**Crotonoside**

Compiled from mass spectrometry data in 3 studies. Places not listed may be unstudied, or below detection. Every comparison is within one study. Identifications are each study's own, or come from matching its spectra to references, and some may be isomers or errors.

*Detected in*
* fruit (Eriobotrya japonica) — 1 study
* flag leaf (Oryza sativa) — 1 study
* leaf (Oryza sativa) — 1 study